Granulovacuolar-degeneration neurons versus control neurons from human hippocampus

Pyramidal neurons showing granulovacuolar degeneration (GVD) were laser-microdissected from the CA1 and subiculum of post-mortem Alzheimer's disease hippocampus and compared with neurons from cognitively healthy donors. GVD neurons were identified by granular casein kinase 1δ staining. GVD bodies are vacuoles with a dense core, thought to belong to the endolysosomal system and to precede tangle formation.

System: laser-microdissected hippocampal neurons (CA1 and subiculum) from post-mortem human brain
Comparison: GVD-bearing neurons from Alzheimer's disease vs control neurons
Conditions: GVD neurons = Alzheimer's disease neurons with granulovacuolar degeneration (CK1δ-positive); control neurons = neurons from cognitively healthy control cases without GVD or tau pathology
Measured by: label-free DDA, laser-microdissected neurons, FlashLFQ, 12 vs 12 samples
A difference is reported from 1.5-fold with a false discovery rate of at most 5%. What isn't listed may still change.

Of 1907 proteins tested, 3 were higher and 1 lower in “GVD neurons” than in “control neurons”.

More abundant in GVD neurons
{"Gene": "CHMP1A", "Name": "Isoform of Q9HD42, Charged multivesicular body protein 1a", "Factor": "4.2-fold", "Same direction in": "11/12", "q": 0.03}
{"Gene": "PGAM1", "Name": "Phosphoglycerate mutase 1", "Factor": "2.5-fold", "Same direction in": "12/12", "q": 0.03}
{"Gene": "CLU", "Name": "Clusterin", "Factor": "1.8-fold", "Same direction in": "11/12", "q": 0.03}

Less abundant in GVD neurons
{"Gene name": "HNRNPU", "Protein name": "Isoform of Q00839, Heterogeneous nuclear ribonucleoprotein U", "Factor": "1.5-fold", "Same direction in": "12/12", "q": 0.03}

The largest increase is in CHMP1A, a component of the ESCRT-III machinery that sorts cargo into endolysosomal vesicles, which fits the proposed endolysosomal origin of GVD bodies. The glycolytic enzyme phosphoglycerate mutase 1 and clusterin also rise, while the RNA-binding protein HNRNPU falls. Control donors were younger on average, and clusterin can also come from astrocytes around the dissected neurons.